MLP3 – Major latex protein type3, Arabidopsis thaliana [Q39133]

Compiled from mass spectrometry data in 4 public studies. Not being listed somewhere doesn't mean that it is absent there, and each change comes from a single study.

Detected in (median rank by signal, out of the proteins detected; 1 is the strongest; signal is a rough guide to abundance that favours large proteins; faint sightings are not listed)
* seed | no. 67 of 4600 (2 studies, 34 to 100)
* seedling | no. 4000 of 6800 (1 study)

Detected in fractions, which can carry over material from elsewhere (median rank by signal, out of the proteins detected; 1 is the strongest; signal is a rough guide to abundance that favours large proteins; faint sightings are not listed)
* seed, monosomes | no. 110 of 6300 (1 study)
* seed, polysomes | no. 300 of 5300 (1 study)

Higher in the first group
* seeds of Arabidopsis thaliana accession Cvi-0 vs seeds of Arabidopsis thaliana accession Col-0 | Cvi-0 vs Col-0, imbibed seeds, monosomal fraction | 5.7-fold (n=3)

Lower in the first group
* seeds of Arabidopsis thaliana Col-0 | 48 h vs 26 h after imbibition | 2.6-fold (n=3)
* seeds of Arabidopsis thaliana Col-0 | 72 h vs 48 h after imbibition | 2.3-fold (n=3)